CD14 Monocyte differentiation antigen CD14, Homo sapiens [P08571] (entries 1 to 170 of 341)

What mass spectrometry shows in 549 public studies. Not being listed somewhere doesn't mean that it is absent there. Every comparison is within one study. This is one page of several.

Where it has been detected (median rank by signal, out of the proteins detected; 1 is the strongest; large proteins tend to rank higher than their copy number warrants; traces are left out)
breast milk: no. 22 of 460 (1 study)
iPSC-derived macrophages: no. 110 of 5300 (3 studies, 39 to 1200)
amniotic fluid: no. 74 of 1700 (2 studies, 69 to 79)
bile: no. 100 of 2000 (2 studies, 51 to 150)
urine: no. 62 of 700 (16 studies, middle half 44 to 88)
monocytes (Homo sapiens with Zika virus): no. 130 of 2800 (1 study)
surgical drain fluid: no. 130 of 1700 (1 study)
macrophages: no. 210 of 3600 (2 studies, 130 to 280)
monocytes: no. 190 of 2900 (4 studies, 160 to 500)
cerebrospinal fluid: no. 99 of 650 (33 studies, middle half 73 to 120)
IVF culture medium: no. 50 of 88 (1 study)
tear fluid: no. 260 of 2400 (7 studies, 170 to 1500)
vitreous humor: no. 130 of 600 (4 studies, 97 to 180)
drain fluid: no. 210 of 1500 (1 study)
tear fluid and conjunctival cells: no. 180 of 1100 (1 study)
sonicate fluid: no. 290 of 1900 (2 studies, 260 to 310)
monocyte-derived macrophages: no. 500 of 5700 (7 studies, 250 to 2400)
aortic valve: no. 420 of 3800 (1 study)
follicular fluid: no. 210 of 980 (1 study)
synovial fluid: no. 140 of 400 (2 studies, 120 to 170)
aqueous humor: no. 220 of 740 (6 studies, 120 to 260)
exhaled breath condensate: no. 140 of 270 (1 study)
carotid artery: no. 300 of 1300 (2 studies, 240 to 360)
olfactory mucosa: no. 500 of 3300 (1 study)
cerebrospinal fluid (Homo sapiens with Streptococcus pneumoniae): no. 110 of 160 (1 study)
sweat: no. 270 of 920 (2 studies, 260 to 270)
blood serum: no. 180 of 400 (21 studies, middle half 160 to 200)
peripheral blood AML blasts: no. 680 of 5500 (1 study)
blood plasma: no. 180 of 370 (51 studies, middle half 160 to 210)
blood plasma (Homo sapiens with Severe acute respiratory syndrome coronavirus 2): no. 160 of 290 (1 study)
sputum: no. 410 of 1800 (3 studies, 320 to 890)
bronchoalveolar lavage fluid: no. 410 of 1800 (5 studies, 280 to 590)
carotid atherosclerotic plaque: no. 530 of 3000 (2 studies, 320 to 740)
peripheral blood mononuclear cells: no. 750 of 5900 (5 studies, 700 to 3400)
mural thrombus: no. 420 of 1700 (1 study)
semen: no. 360 of 1300 (2 studies, 260 to 470)
adrenal medulla: no. 510 of 2400 (1 study)
circulating osteoprogenitor cells: no. 560 of 2900 (1 study)
saliva: no. 300 of 770 (9 studies, middle half 250 to 330)
bronchoalveolar lavage fluid (Homo sapiens with Severe acute respiratory syndrome coronavirus 2): no. 300 of 720 (1 study)
bile duct: no. 820 of 4600 (1 study)
wound fluid: no. 330 of 750 (1 study)
uterine fluid: no. 610 of 2400 (1 study)
thoracic aorta: no. 1000 of 6800 (1 study)
trigeminal ganglion: no. 630 of 2300 (1 study)
peripheral blood leukemia cells: no. 1000 of 5600 (2 studies, 700 to 1300)
skin organoid epidermis: no. 1200 of 7100 (1 study)
metastatic tumor: no. 660 of 2100 (1 study)
intermediate monocytes: no. 930 of 4100 (1 study)
epiretinal membrane: no. 500 of 1200 (1 study)
nasal secretions: no. 560 of 1400 (1 study)
sural nerve: no. 460 of 920 (1 study)
femoral artery: no. 950 of 3600 (1 study)
mitral valve: no. 860 of 3000 (1 study)
lung tumor: no. 1100 of 4700 (5 studies, 1000 to 1400)
metastatic pancreatic ductal adenocarcinoma tumor: no. 1300 of 7000 (1 study)
mammary gland: no. 500 of 950 (1 study)
glioblastoma: no. 1300 of 6400 (3 studies, 700 to 4400)
synovial membrane: no. 1400 of 7000 (1 study)
ocular surface: no. 680 of 1600 (1 study)
iris: no. 900 of 2800 (1 study)
iPSC-derived microglia: no. 1200 of 4800 (4 studies, 370 to 2600)
gingival crevicular fluid (Homo sapiens with microbial community): no. 850 of 2500 (1 study)
infrarenal aorta: no. 830 of 2300 (1 study)
breast: no. 890 of 2600 (5 studies, 710 to 1800)
jejunal mucosa: no. 1400 of 6400 (1 study)
pancreatic tumor: no. 1300 of 5100 (4 studies, 1100 to 2500)
liver metastasis: no. 1500 of 7000 (1 study)
head and neck squamous cell carcinoma tumor: no. 1800 of 9200 (1 study)
paraganglioma: no. 1100 of 3500 (1 study)
olfactory bulb: no. 1100 of 3300 (1 study)
heart left ventricle: no. 1500 of 6800 (2 studies, 1400 to 1700)
liver: no. 1300 of 4700 (20 studies, middle half 1100 to 1600)
microglia: no. 1600 of 7200 (1 study)
ovarian tumor: no. 1600 of 7300 (3 studies, 1300 to 2000)
MDA-MB-415 cells: no. 1200 of 4000 (1 study)
anterior lens capsule: no. 1400 of 5500 (1 study)
oral squamous cell carcinoma: no. 1300 of 4600 (1 study)
meninges: no. 1000 of 2800 (2 studies, 760 to 1300)
craniopharyngioma: no. 1200 of 3600 (1 study)
pleura: no. 1500 of 5500 (1 study)
skin: no. 1200 of 3700 (7 studies, 870 to 2400)
adrenal gland: no. 1600 of 6300 (3 studies, 880 to 1900)
subcutaneous adipose tissue: no. 1100 of 3100 (4 studies, 860 to 2700)
visceral adipose tissue: no. 980 of 2300 (3 studies, 880 to 1100)
anus: no. 1000 of 2600 (1 study)
melanoma: no. 1700 of 6100 (2 studies, 1300 to 2000)
meningioma: no. 870 of 1600 (2 studies, 450 to 1300)
appendix: no. 970 of 2000 (1 study)
colon submucosa/wall: no. 1200 of 3000 (1 study)
lung: no. 1300 of 3400 (9 studies, middle half 1000 to 1400)
colon: no. 1400 of 4300 (8 studies, middle half 1200 to 1900)
organotypic epidermis: no. 1800 of 6700 (1 study)
NCI-H292 cells: no. 1700 of 6000 (1 study)
skull: no. 1500 of 4200 (2 studies, 780 to 2100)
nasal mucosa: no. 1400 of 4000 (1 study)
ovarian carcinoma: no. 1500 of 4400 (1 study)
thrombus: no. 960 of 1800 (2 studies, 750 to 1200)
mobilized peripheral blood CD34+ cells: no. 2100 of 8300 (1 study)
endometrium: no. 1400 of 4000 (1 study)
urinary bladder: no. 1600 of 4600 (1 study)
prostate: no. 1200 of 2500 (1 study)
pancreatic stroma: no. 1700 of 5300 (1 study)
outer annulus fibrosus: no. 920 of 1500 (1 study)
THP-1 macrophages: no. 1300 of 3100 (5 studies, 260 to 1500)
rectal cancer: no. 1500 of 4000 (1 study)
high-grade glioma: no. 1400 of 3500 (2 studies, 1300 to 1500)
3D bone model: no. 1400 of 3300 (1 study)
dermal interstitial fluid: no. 880 of 1300 (1 study)
blood: no. 1100 of 2200 (2 studies, 290 to 2000)
pancreatic tumor stroma: no. 1100 of 1900 (1 study)
primary hepatocytes: no. 1900 of 5400 (2 studies, 1500 to 2300)
olfactory neuroepithelial cells: no. 1400 of 2900 (1 study)
tumor interstitial fluid: no. 1200 of 2200 (1 study)
lung alveoli: no. 1100 of 1700 (1 study)
kidney: no. 1500 of 3200 (5 studies, 1000 to 1700)
lymph node perfusate: no. 1000 of 1500 (1 study)
proximal colon: no. 1000 of 1600 (1 study)
blood neutrophils: no. 1600 of 3900 (8 studies, middle half 1400 to 2000)
right ventricle myocardium: no. 1300 of 2600 (1 study)
tonsil: no. 1600 of 3600 (2 studies, 1100 to 2000)
skeletal muscle: no. 1700 of 4200 (3 studies, 1400 to 2700)
CaOV3 cells: no. 1900 of 5000 (1 study)
right atrium: no. 1900 of 5200 (2 studies, 1800 to 2100)
pancreatic neuroendocrine neoplasm: no. 2200 of 7000 (1 study)
distal colon: no. 1100 of 1600 (1 study)
placenta: no. 1200 of 2000 (2 studies, 970 to 1400)
breast tumor: no. 1700 of 4100 (5 studies, 780 to 2800)
TT cells: no. 2400 of 8100 (1 study)
perirhinal cortex: no. 1900 of 4900 (1 study)
kidney tubulointerstitium: no. 2300 of 6800 (1 study)
CD34+ hematopoietic stem/progenitor cells: no. 2300 of 7000 (1 study)
hepatocytes: no. 1700 of 3800 (6 studies, 1400 to 1800)
myocardium: no. 2100 of 6000 (1 study)
melanoma tumor: no. 1500 of 2700 (1 study)
colon mucosa: no. 1700 of 3700 (4 studies, 1600 to 1800)
neutrophils: no. 1600 of 3100 (4 studies, 1300 to 1700)
luminal progenitor cells: no. 2200 of 5800 (1 study)
right atrial appendage: no. 1800 of 3900 (1 study)
AML blasts: no. 2200 of 5800 (2 studies, 780 to 3600)
interventricular septum: no. 2200 of 5400 (1 study)
thyroid: no. 1400 of 2200 (1 study)
vertebra: no. 2200 of 5700 (1 study)
left atrium: no. 2100 of 5300 (1 study)
hepatocyte spheroids: no. 1700 of 3200 (3 studies, 1400 to 1900)
OCI-AML3 cells: no. 1900 of 4100 (1 study)
colorectal tumor: no. 1800 of 3600 (4 studies, 1300 to 2600)
pericytes (Homo sapiens with Severe acute respiratory syndrome coronavirus 2): no. 2400 of 6500 (1 study)
MDA-MB-468 cells: no. 2300 of 5400 (4 studies, 1900 to 2700)
kidney cortex: no. 2100 of 4600 (2 studies, 1800 to 2500)
DKFZ-BT66 cells: no. 2400 of 5700 (1 study)
hepatic stellate cells: no. 2600 of 6400 (1 study)
skull bone marrow: no. 2200 of 4300 (1 study)
pericytes (Homo sapiens with Human immunodeficiency virus 1 with Severe acute respiratory syndrome coronavirus 2): no. 2600 of 6500 (1 study)
temporal artery: no. 2100 of 4200 (1 study)
brain: no. 2500 of 5700 (2 studies, 2000 to 3000)
low-density neutrophils: no. 1900 of 3200 (1 study)
left ventricle: no. 2400 of 5000 (5 studies, 1700 to 3200)
cardiac microtissues: no. 1800 of 2800 (1 study)
spleen: no. 1900 of 3200 (1 study)
exocrine pancreas parenchyma: no. 2600 of 5900 (1 study)
colon organoids: no. 2800 of 6800 (1 study)
AML cells: no. 2700 of 6000 (1 study)
pelvis: no. 2500 of 5400 (1 study)
synovial fibroblasts: no. 2700 of 6000 (1 study)
choroid plexus organoids: no. 2700 of 6300 (1 study)
parietal cortex: no. 2100 of 3700 (1 study)
cerebellum: no. 2100 of 3700 (1 study)
brainstem: no. 2300 of 4000 (1 study)
medulloblastoma: no. 3100 of 7700 (2 studies, 2400 to 3900)